Negative elongation factor C/D (TH1L), Homo sapiens

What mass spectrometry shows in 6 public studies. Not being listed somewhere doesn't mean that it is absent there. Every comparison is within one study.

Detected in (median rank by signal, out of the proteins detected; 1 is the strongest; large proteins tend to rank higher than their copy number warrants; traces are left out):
  BT-20 cells  no. 1600 of 8100 (1 study)
  ARPE-19 cells  no. 3100 of 8300 (1 study)
  MDA-MB-468 cells  no. 3000 of 6700 (1 study)
  T2 cells  no. 2500 of 4700 (1 study)
  breast tumor  no. 3100 of 6700 (1 study)

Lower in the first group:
  human Ff-I01 iPSCs differentiated into hepatocyte-like cells in 2D culture | day 13 of differentiation vs day 0 iPSCs | 1.6x (n=3)
  human Ff-I01 iPSCs differentiated into hepatocyte-like cells in 2D culture | day 17 of differentiation vs day 0 iPSCs | 3.3x (n=2)
  human Ff-I01 iPSCs differentiated into hepatocyte-like cells in 2D culture | day 21 of differentiation vs day 0 iPSCs | 2.8x (n=3)
  pancreatic cells differentiated in vitro from human embryonic stem cell line HUES8 | day 59 duct-like organoids vs day 13 pancreatic progenitors | 1.4x (n=3)